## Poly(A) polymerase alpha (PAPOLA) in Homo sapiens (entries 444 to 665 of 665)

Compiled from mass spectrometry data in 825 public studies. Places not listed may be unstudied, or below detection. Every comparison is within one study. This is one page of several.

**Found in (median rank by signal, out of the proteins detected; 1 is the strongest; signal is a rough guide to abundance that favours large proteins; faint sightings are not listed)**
* Panc-1 cells; rank 3300 of 6600 (5 studies, 1600 to 3800)
* SK-HEP-1 cells; rank 2500 of 3600 (1 study)
* endothelial colony forming cells; rank 3800 of 8300 (1 study)
* monocyte-derived mature dendritic cells (Homo sapiens with Human alphaherpesvirus 2); rank 2600 of 3800 (1 study)
* head and neck squamous cell carcinoma tumor; rank 4000 of 9200 (1 study)
* pancreatic tumor; rank 3800 of 8200 (2 studies, 3600 to 4000)
* liver metastasis; rank 3500 of 7000 (1 study)
* differentiated neural progenitor cells; rank 3200 of 5900 (1 study)
* iPSC-derived myoblasts; rank 3200 of 5700 (1 study)
* iPSC-derived dopaminergic neurons; rank 4000 of 8800 (1 study)
* K029A cells; rank 3400 of 6600 (1 study)
* iPSC-derived endothelial cells; rank 3500 of 6700 (1 study)
* VL-17A cells; rank 3300 of 6100 (1 study)
* iPSC-derived cardiomyocytes; rank 3500 of 6500 (3 studies, 900 to 3800)
* pluripotent stem cell-derived neurons; rank 2700 of 4100 (1 study)
* kidney organoids; rank 2800 of 4200 (1 study)
* keratinocytes; rank 2800 of 4200 (3 studies, 1700 to 2900)
* jejunal enteroids; rank 3500 of 6700 (1 study)
* nasal epithelium ALI culture; rank 2800 of 4300 (1 study)
* A375R cells; rank 3200 of 5600 (1 study)
* microglia; rank 3700 of 7200 (1 study)
* fibroblasts (Homo sapiens with human cytomegalovirus); rank 3500 of 6600 (1 study)
* brain organoids (Homo sapiens with Oropouche virus); rank 3100 of 5200 (1 study)
* CD4+ CAR-T cells; rank 3100 of 5100 (1 study)
* astrocytes (Homo sapiens with Human immunodeficiency virus 1 with Severe acute respiratory syndrome coronavirus 2); rank 3200 of 5600 (1 study)
* esophagus; rank 3400 of 5900 (2 studies, 3300 to 3400)
* skin; rank 3200 of 5300 (2 studies, 2900 to 3500)
* colon; rank 3000 of 4600 (4 studies, 2700 to 4800)
* exocrine pancreas; rank 3600 of 6700 (1 study)
* intermediate monocytes; rank 2800 of 4100 (1 study)
* nasal epithelium ALI culture (Homo sapiens with Severe acute respiratory syndrome coronavirus 2); rank 2900 of 4300 (1 study)
* colorectal adenoma; rank 3500 of 6300 (2 studies, 3400 to 3700)
* LX-2 cells; rank 3800 of 7300 (2 studies, 3600 to 4000)
* liver; rank 3300 of 5600 (5 studies, 2600 to 3600)
* acute myeloid leukemia cells; rank 2900 of 4300 (1 study)
* OVSAHO cells; rank 3200 of 5000 (1 study)
* gingival fibroblasts (Homo sapiens with Human alphaherpesvirus 1); rank 3200 of 5200 (1 study)
* OV231 cells; rank 3800 of 7200 (1 study)
* intestinal organoid monolayers (Homo sapiens with microbial community); rank 3600 of 6300 (1 study)
* HFFF2 cells (Homo sapiens with Human betaherpesvirus 5); rank 3700 of 6800 (1 study)
* articular chondrocytes; rank 3900 of 7200 (1 study)
* BT40 cells; rank 3100 of 4600 (1 study)
* astrocytes; rank 3400 of 5600 (1 study)
* LGG275 astrocytoma cells; rank 3400 of 5300 (1 study)
* astrocytes (Homo sapiens with Severe acute respiratory syndrome coronavirus 2); rank 3500 of 5600 (1 study)
* foreskin fibroblasts; rank 4000 of 7200 (1 study)
* hepatic stellate cells; rank 3800 of 6400 (1 study)
* pleura; rank 3500 of 5500 (1 study)
* kidney; rank 3800 of 6400 (1 study)
* transplanted colon organoids; rank 3200 of 4700 (1 study)
* monocyte-derived macrophages; rank 3600 of 5800 (3 studies, 610 to 4000)
* AMO-1 cells; rank 3500 of 5300 (1 study)
* kidney cortex; rank 3800 of 6200 (1 study)
* HFFF2 cells; rank 4000 of 6700 (1 study)
* exocrine pancreas parenchyma; rank 3700 of 5900 (1 study)
* low-grade serous ovarian carcinoma cell lines; rank 3600 of 5500 (1 study)
* dermal fibroblasts; rank 3800 of 5900 (5 studies, 2000 to 4200)
* adrenal gland; rank 4100 of 6900 (2 studies, 4000 to 4200)
* luminal progenitor cells; rank 3800 of 5800 (1 study)
* blastocyst; rank 3800 of 5800 (1 study)
* iPSC-derived astrocytes; rank 4200 of 6900 (2 studies, 3400 to 4900)
* SCaBER cells; rank 3700 of 5400 (1 study)
* patient-derived tumoroids; rank 4200 of 6600 (1 study)
* jejunal enterocytes; rank 4100 of 6200 (1 study)
* RCC4 cells; rank 4200 of 6300 (1 study)
* metastatic pancreatic ductal adenocarcinoma tumor; rank 4400 of 7000 (1 study)
* heart left ventricle; rank 4300 of 6800 (2 studies, 3000 to 5600)
* cultured adipocytes; rank 4100 of 6000 (1 study)
* choroid plexus organoids; rank 4300 of 6300 (1 study)
* IMR-90 cells; rank 4800 of 7500 (1 study)
* valve interstitial cells; rank 5000 of 7600 (1 study)

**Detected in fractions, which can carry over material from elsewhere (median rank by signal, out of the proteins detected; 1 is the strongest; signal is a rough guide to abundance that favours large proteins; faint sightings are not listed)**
* JEG-3 cells, extracellular vesicles; rank 110 of 1600 (1 study)
* JEG-3 cells, extracellular vesicles (Homo sapiens with Zika virus); rank 200 of 1600 (1 study)
* blood plasma, depleted of abundant proteins; rank 470 of 2600 (2 studies, 330 to 620)
* HEK293 cells, cytosol; rank 760 of 3500 (1 study)
* naive pluripotent stem cells, chromatin; rank 1000 of 5600 (1 study)
* Huh7 cells, cytoplasm; rank 1100 of 5700 (1 study)
* Jurkat cells, extracellular vesicles; rank 880 of 3600 (1 study)
* fibroblasts, nucleus; rank 1200 of 6600 (1 study)
* fibroblasts, cytosol (Homo sapiens with Murine respirovirus); rank 1200 of 5900 (1 study)
* HEK293T cells, REEP5-positive ER membrane vesicles; rank 970 of 3700 (1 study)
* fibroblasts, nucleus (Homo sapiens with Murine respirovirus); rank 1300 of 6600 (1 study)
* fibroblasts, cytosol; rank 1300 of 6100 (1 study)
* HBEC34-KT cells, culture medium; rank 1500 of 5000 (1 study)
* LS1034 cells, culture medium; rank 1600 of 5700 (1 study)

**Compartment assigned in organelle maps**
* cytosol; U2OS cells, SGBS adipocytes, SGBS preadipocytes, A549 cells
* nucleus; NCI-H1568 cells, NCI-H1975 cells, NCI-H2009 cells, NCI-H727 cells, THP-1 cells

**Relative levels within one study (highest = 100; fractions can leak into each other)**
* embryoid bodies 100, induced pluripotent stem cells 95, foreskin fibroblasts 48
* embryoid bodies 100, embryonic stem cells 72, foreskin fibroblasts 45
* MM6 cells 100, EOL-1 cells 95, RS4;11 cells 94, Mono-Mac-6 cells 92, down to MM1 cells 49
* SH-4 cells 100, A375 cells 54, G-361 cells 48, RPMI-7951 cells 47, down to SK-MEL-1 cells 31
* COR-L24 cells 100, SU.86.86 cells 77, KYSE-270 cells 51, TT cells 47
* HEK293T cells 100, CAL-33 cells 76, SK-N-AS cells 66, Jurkat cells 40
* HEK293T cells 100, HCT116 cells 91, RPE1 cells 59, U2OS cells 42
* PLC/PRF/5 cells 100, Huh7 cells 91, HepG2 cells 70, PH5CH hepatocytes 69, down to SNU-387 cells 42
* MCF7 cells 100, NCI-H2030 cells 82, LPS141 cells 77, BLM cells 77, down to Jurkat cells 39
* MIA PaCa-2 cells 100, Panc 10.05 cells 84, HPAC cells 82, AsPC-1 cells 56, down to SW1990 cells 25
* PLC/PRF/5 cells 100, Huh7 cells 92, PH5CM-LTb1 cells 83, PH5CH-LTm cells 73, down to SNU-387 cells 42
* NCI-H1975 cells culture medium 100, NCI-H1437 cells culture medium 67, NCI-H23 cells culture medium 37
* A2780 cells 100, IGROV1 cells 95, ES-2 cells 79, NIH:OVCAR-3 cells 72, down to OVSAHO cells 30
* fractions of neural stem cells: cytosol 100, whole 94, nucleus 26
* fractions of HEK293T cells: REEP5-positive ER membrane vesicles 100, whole 54, microsomes 49
* fractions of HEK293T cells: whole 100, microsomes 59, SEC61b-positive ER membrane vesicles 48
* fractions of MDA-MB-231 cells: small extracellular vesicles 100, large extracellular vesicles 49, blebbisomes 39, motile vesicles 34

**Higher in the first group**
* surgically resected breast tissue from patients with triple-negative breast cancer; triple-negative breast tumor vs matched adjacent non-tumor tissue: 1.8× (n=9)
* embryoid bodies differentiated from human HS980 embryonic stem cells vs human HS980 embryonic stem cells; embryoid body differentiation vs undifferentiated stem cells: 1.4× (n=3)
* human induced pluripotent stem cells 201B7 vs human dermal fibroblasts HDF1388 in culture; iPSC 201B7 vs parental dermal fibroblasts: 3× (n=3)
* human K029A melanoma cells; chronic BRAF-inhibitor resistant vs parental, both DMSO-treated: 2× (n=3)
* culture medium of human kidney PDGFRβ+ mesenchymal cells; TGF-β1 (72 h) vs untreated: 1.4× (n=3)
* liver tissue from patients with hepatocellular carcinoma; hepatocellular carcinoma tumor vs adjacent non-tumor tissue: 2.6× (n=124)
* liver tissue of hepatocellular carcinoma patients; hepatocellular carcinoma tumor vs matched adjacent non-tumor tissue: 2.4× (n=8)
* lung tissue of non-small cell lung cancer patients; lung tumor vs normal tumor-adjacent tissue: 1.5× (n=25)
* early-stage non-small cell lung cancer tumours; large cell neuroendocrine carcinoma vs adenocarcinoma: 1.4× (n=10)
* cytosolic fraction of human MB135 myoblasts with inducible PABPN1 Ala16; doxycycline-induced expanded PABPN1 (Ala16) vs vehicle: 1.5× (n=3)
* human PaTu-8902 pancreatic cancer cells; 5 uM brequinar (24 h) vs DMSO: 1.3× (n=3)
* human PaTu-8902 pancreatic cancer cells; 5 uM brequinar (7 days) vs DMSO: 1.4× (n=3)

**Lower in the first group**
* human 22Rv1 prostate cancer cells; long-term zinc treatment vs untreated: 1.6× (n=3)
* human A375 melanoma cells; CR-1-31-B (10 nM, 36 h) vs DMSO: 1.6× (n=4)
* primary chronic lymphocytic leukemia B cells from peripheral blood of patients, cultured ex vivo; 48 h after BCR stimulation vs before stimulation: 1.6× (n=6)
* 10-week cortical organoids differentiated from human induced pluripotent stem cells vs human induced pluripotent stem cells (UCLiOO017-A-1 line); cortical organoids (IDMA medium) vs undifferentiated iPSCs: 4.3× (n=3)
* 10-week cortical organoids differentiated from human induced pluripotent stem cells vs human induced pluripotent stem cells (UCLiOO017-A-1 line); cortical organoids (BrainPhys medium) vs undifferentiated iPSCs: 9.6× (n=3)
* human GSC456 glioblastoma stem cells; YRDC knockdown vs control knockdown, both in high threonine medium: 1.3× (n=4)
* human HCC827 lung adenocarcinoma cells; gefitinib-resistant HCC827/GR vs parental HCC827: 1.9× (n=3)
* human HCT116 cells; indisulam (24 h) vs DMSO: 1.5× (n=6)
* human HCT116 colorectal cancer cells; CSC-enriched spheroids in serum-free 3D culture vs adherent parental cells in serum-containing medium: 1.5× (n=3)
* human HEK293T cells; MG132 vs DMSO in complete medium: 1.6× (n=4)
* hepatic progenitor cells (day 9 of differentiation) derived from human embryonic stem cells; HNF4A DNA-binding domain deletion vs wild type, at day 9: 1.6× (n=4)
* human HepG2 cells; simvastatin (25 µM, 48 h) vs vehicle control: quantified only in control (n=3, technical repeats)
* human HFFF-TERT telomerase-immortalised foreskin fibroblasts; MVA infection with cytosine arabinoside (18 h) vs mock-infected: 1.3× (n=2)
* human HMC3 microglial cells; narciclasine (24 h) vs DMSO: 2.4× (n=3)
* human HMC3 microglial cells; Torin2 (24 h) vs DMSO: 2.7× (n=3)
* human HT29 colorectal cancer cells; PHD2 and GSTP1 double knockout vs control: 1.5× (n=3)
* human imBMEP-A immortalized bone marrow erythroid progenitor cells; day 7 vs day 0 of differentiation: 9.6× (n=8)
* proliferative early-passage human IMR90 lung fibroblasts; Inflachromene (5 days) vs untreated: 1.6× (n=3)
* human hiPSC-derived Ngn2-induced neurons vs human hiPSCs; Ngn2-induced neurons (18 days) vs hiPSCs: 2.1× (n=2)
* day-12 induced neurons derived from human H9 embryonic stem cells; ATG12 knockout vs wild type: 1.3× (n=3)
* human iPSC-derived NGN2-induced glial-free excitatory neurons (igNeurons) differentiated from iPSCs; 9 days of differentiation vs undifferentiated iPSCs: 3× (n=3)
* human iPSC-derived NGN2-induced glial-free excitatory neurons (igNeurons) differentiated from iPSCs; day 40 neurons vs undifferentiated iPSCs: 7× (n=3)
* human iPSC-derived cells carrying doxycycline-inducible NGN2, cultured feeder-free; day 7 of neuronal induction vs undifferentiated iPSCs: 2.1× (n=3)
* human iPSC-derived cells carrying doxycycline-inducible NGN2, cultured feeder-free; day 14 of neuronal induction vs undifferentiated iPSCs: 2.3× (n=3)
* human iPSC-derived cardiomyocytes; day 60 vs day 5 of maturation, wild type: 2.6× (n=3)
* human induced pluripotent stem cells differentiated into keratinocytes in culture; day 17 of differentiation vs day 0: 2× (n=5)
* human KOLF2.1J iPSCs differentiated into neurons in culture; day 10 of neuronal differentiation vs undifferentiated iPSCs: 1.5× (n=5)
* human KOLF2.1J iPSCs differentiated into neurons in culture; day 14 of neuronal differentiation vs undifferentiated iPSCs: 2× (n=5)
* human KOLF2.1J iPSCs differentiated into neurons in culture; day 21 of neuronal differentiation vs undifferentiated iPSCs: 2.2× (n=5)
* human KOLF2.1J iPSCs differentiated into neurons in culture; day 28 of neuronal differentiation vs undifferentiated iPSCs: 1.6× (n=5)
* human NGN3-inducible iPSC-derived neurons (NGN3m line) differentiated in culture; day 5 vs day 0 of doxycycline-induced NGN3 differentiation: 1.6× (n=3)
* human NGN3-inducible iPSC-derived neurons (NGN3m line) differentiated in culture; day 5 vs day 3 of doxycycline-induced NGN3 differentiation: 2.5× (n=3)
* human Ff-I01 iPSCs differentiated into hepatocyte-like cells in 2D culture; day 4 of differentiation vs day 0 iPSCs: 1.4× (n=2)
* human Ff-I01 iPSCs differentiated into hepatocyte-like cells in 2D culture; day 7 of differentiation vs day 0 iPSCs: 2.1× (n=3)
* human Ff-I01 iPSCs differentiated into hepatocyte-like cells in 2D culture; day 9 of differentiation vs day 0 iPSCs: 2.3× (n=3)
* human Ff-I01 iPSCs differentiated into hepatocyte-like cells in 2D culture; day 11 of differentiation vs day 0 iPSCs: 2.3× (n=3); this study has 3 more such comparisons
* human MDA-MB-231 breast cancer cells; palbociclib (7 days) vs DMSO, in serum-containing medium: 1.8× (n=2)
* human MDA-MB-231 breast cancer cells; palbociclib (7 days) vs DMSO, serum-free medium for the last 24 h: 1.8× (n=3)
* serum-free culture medium of human MDA-MB-231 breast cancer cells; palbociclib (7 days) vs DMSO: 1.3× (n=3)
* human high-grade serous ovarian cancer cells; MEK inhibitor (72 h) vs DMSO: 12× (n=3)
* pancreatic cells differentiated in vitro from human embryonic stem cell line HUES8; day 59 duct-like organoids vs day 13 pancreatic progenitors: 1.5× (n=3)
* human ReNcell neural stem cells differentiated into neurons; day 8 vs day 0 of neuronal induction, 2D culture: 1.7× (n=2)
* human ReNcell neural stem cells differentiated into neurons; day 18 vs day 0 of neuronal induction, 2D culture: 1.9× (n=2)
* human ReNcell neural stem cells differentiated into neurons; day 3 vs day 0 of neuronal induction, 3D culture: 1.3× (n=2)
* human ReNcell neural stem cells differentiated into neurons; day 8 vs day 0 of neuronal induction, 3D culture: 1.4× (n=2)
* human ReNcell neural stem cells differentiated into neurons; day 18 vs day 0 of neuronal induction, 3D culture: 1.6× (n=2)
* human SH-SY5Y neuroblastoma cells; FT671 vs DMSO, undifferentiated: 1.5× (n=3)
* human SH-SY5Y neuroblastoma cells; retinoic acid in 10% FBS for 6 days vs undifferentiated: 1.7× (n=3)
* human SH-SY5Y neuroblastoma cells; retinoic acid then retinoic acid plus TPA in 10% FBS for 6 days vs undifferentiated: 1.6× (n=3)
* human SW620 colorectal adenocarcinoma cells vs human SW480 colorectal adenocarcinoma cells; SW620 vs SW480 cells: 1.4× (n=3)
* PMA-differentiated human THP-1 macrophages vs human THP-1 cells; PMA-differentiated M0 macrophages vs undifferentiated THP-1 monocytes: 1.6× (n=3)
* human U251 glioblastoma cells under continuous temozolomide treatment; temozolomide for 6 days vs untreated: 1.5× (n=5)

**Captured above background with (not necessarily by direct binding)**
* RIME pull-downs from human 42D enzalutamide-resistant prostate cancer cells; ARNTL pull-down vs IgG, enzalutamide-resistant 42D cells: quantified only in ARNTL 42D (n=4)
* chromatin immunoprecipitates from doxycycline-induced human H9-TCF7L1 embryonic stem cells; anti-FLAG (FLAG-TCF7L1) pull-down vs IgG control: quantified only in FLAG-TCF7L1 (n=3)
* streptavidin pull-downs of biotinylated nuclear proteins from human HCT116 cells; RBM42-APEX2 pull-down vs parental control without APEX2, untreated: quantified only in RBM42-APEX2 untreated (n=3)
* streptavidin pull-downs from human 293T cells expressing TurboID; TurboID-FOXD1 pull-down vs TurboID alone: 4.4× (n=3)
* streptavidin pull-downs of APEX2-biotinylated proteins from human HEK293T cells; lysosomal APEX2 (LAMP1) vs cytosolic APEX2 (NES): 3.2× (n=3)
* streptavidin pull-downs of biotinylated proteins from live human HEK293T cells expressing APEX2 constructs; APEX2-lamin A fusion vs free APEX2: 2.9× (n=4)
* RNA bait pull-downs on oligo(dT) beads from human HEK293T cell lysate; Pt1 RNA bait pull-down vs scrambled RNA bait pull-down: 4.6× (n=3)
* RIME pull-downs from human LNCaP prostate cancer cells; ARNTL pull-down vs IgG, cells in FBS: quantified only in ARNTL FBS (n=4)
* RIME pull-downs from human LNCaP prostate cancer cells; ARNTL pull-down vs IgG, cells treated with enzalutamide for 48 h: quantified only in ARNTL enzalutamide (n=4)
* XO44 probe pull-downs from human MV4-11 cells; 1 µM XO44 probe vs no probe (DMSO only): 4.4× (n=2)

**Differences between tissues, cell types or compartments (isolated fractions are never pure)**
* Homo sapiens; blood outgrowth endothelial cells vs umbilical vein endothelial cells, both untreated: 1.7× lower (n=3)
* Homo sapiens CD4+ T cells; nucleus vs cytosol, resting cells: 3× lower (n=3)
* Homo sapiens CD4+ T cells; membrane/organelle fraction vs cytosol, resting cells: 1.5× lower (n=3)
* Homo sapiens cultured cells; nucleus vs cytoplasm in mock-infected cells: 4.2× lower (n=4)
* Homo sapiens; fibroblasts vs iPSCs: 1.9× lower (n=3)
* Homo sapiens; foreskin fibroblasts vs H9 embryonic stem cells: 1.4× lower (n=3)
* Homo sapiens; foreskin fibroblasts vs HS980 embryonic stem cells: 1.6× lower (n=3)
* human HEK293T cells expressing cleavable epitope-tagged SEC61b; microsomes vs cell lysate: 1.8× lower (n=3)
* Homo sapiens; Huh-7 Lunet hepatoma cells vs HEK293 cells: 1.7× lower (n=4)
* Homo sapiens; KURAMOCHI vs NIHOVCAR3 cells: 1.6× lower (n=6)
* sorted cells of the IDH1-mutant astrocytoma-derived line LGG275 after growth factor withdrawal; CD44-negative GLAST-negative oligodendrocyte-like cells vs CD44-positive GLAST-positive astrocyte-like cells: 2.1× higher (n=3)
* extracellular vesicles from human MDA-MB-231 breast cancer cells; MoVes vs small EVs: 2.9× lower (n=3)
* human neural stem cells; nucleus vs whole cell input: 3× lower (n=4)
* human neural stem cells; nucleus vs cytosol: 3.6× lower (n=4)
* Homo sapiens; hSYN1::dTomato+ neurons vs SOX2::EGFP+ progenitors at day 60: 1.3× lower (n=3)
* Homo sapiens; hSYN1::dTomato+ neurons vs SOX2::EGFP+ progenitors at day 90: 1.5× lower (n=3)
* Homo sapiens; hSYN1::dTomato+ neurons vs SOX2::EGFP+ progenitors at day 120: 1.4× lower (n=3)
* Homo sapiens; RKO cells vs iPSCs: 1.4× higher (n=3)
* human SW620 colorectal cancer cells; small membrane-bound remnants vs cell lysate: quantified only in SW620 lysate (n=3)

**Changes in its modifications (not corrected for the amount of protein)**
* K650 acetylation (P51003): human JJN3 multiple myeloma cells; KANSL2 knockout vs wild type: 1.4× higher (n=4)
* S24 phosphorylation (P51003): human PANC-1 pancreatic carcinoma cells; vvDD-IL2 vaccinia virus infection vs mock: 1.5× lower (n=4)
* S24 phosphorylation (P51003): human RPE-1 retinal pigment epithelial cells; DYRK1A(WT)-SFB overexpression vs parental: 1.3× higher (n=4)
* S27 phosphorylation (P51003): human pluripotent stem cells differentiating into cerebral organoids; 8 days vs 0 min of differentiation: 1.4× lower (n=4)
* S509 phosphorylation (P51003): human pluripotent stem cells differentiating into cerebral organoids; 4 days vs 0 min of differentiation: 1.4× lower (n=4)
* S509 phosphorylation (P51003): human pluripotent stem cells differentiating into cerebral organoids; 8 days vs 0 min of differentiation: 1.5× lower (n=4)
* S529 phosphorylation (P51003): human OVCAR5 ovarian cancer cells; cisplatin for 24 h vs untreated, V5-CT45 cells: 1.8× higher (n=4)
* S537 phosphorylation (P51003): human HaCaT cells; 10% serum (10 min) vs untreated: 2.4× lower (n=4)
* S537 phosphorylation (P51003): human HepG2 cells; 10% serum (10 min) vs untreated: 1.5× lower (n=4)
* S537 phosphorylation (P51003): human PANC-1 pancreatic carcinoma cells; vvDD-IL2 vaccinia virus infection vs mock: 1.6× lower (n=4)
* S545 phosphorylation (P51003): human SW-480 colorectal adenocarcinoma cells; LB-100 (4 µM, 12 h) vs untreated: 3.1× lower (n=4)
* S550 phosphorylation (P51003): human BL-2 Burkitt lymphoma cells; 30 min anti-IgM stimulation vs unstimulated, both with DMSO solvent: 1.4× higher (n=2)
* S553 phosphorylation (P51003): human DLD-1 cells; 10% serum (10 min) vs untreated: 6.2× lower (n=4)
* S553 phosphorylation (P51003): human MIA PaCa-2 pancreatic cancer cells; MRTX1257 (24 h) vs DMSO: 1.8× higher (n=4)
* S654 phosphorylation (P51003): human 59M ovarian cancer cells; CT45 siRNA vs control siRNA, untreated: 1.7× higher (n=4)
* S654 phosphorylation (P51003): human Jurkat T cells; activation for 6 h vs unstimulated: 2.2× lower (n=3)
* S654 phosphorylation (P51003): human pluripotent stem cells differentiating into cerebral organoids; 4 days vs 0 min of differentiation: 1.4× higher (n=4)
* S660 phosphorylation (P51003): human 59M ovarian cancer cells; CT45 siRNA vs control siRNA, untreated: 1.7× higher (n=4)
* S660 phosphorylation (P51003): human Jurkat T cells; activation for 6 h vs unstimulated: 1.8× lower (n=3)
* S660 phosphorylation (P51003): human PANC-1 pancreatic carcinoma cells; vvDD-IL2 vaccinia virus infection vs mock: 1.3× lower (n=4)
* S681 phosphorylation (P51003): human BL-2 Burkitt lymphoma cells; 30 min anti-IgM stimulation vs unstimulated, both with DMSO solvent: 1.4× higher (n=2)
* S718 phosphorylation (P51003): human cardiac myocytes (HCM) in culture; 10% serum (10 min) vs untreated: 69× higher (n=4)
* T510 phosphorylation (P51003): human pluripotent stem cells differentiating into cerebral organoids; 8 days vs 0 min of differentiation: 1.4× lower (n=4)
* T544 phosphorylation (P51003): human MIA PaCa-2 pancreatic cancer cells; MRTX1257 (24 h) vs DMSO: 1.4× lower (n=4)
* T544 phosphorylation (P51003): human RPE-1 retinal pigment epithelial cells; kinase-dead DYRK1A(K188R)-SFB vs wild-type DYRK1A-SFB overexpression: 2.8× higher (n=4)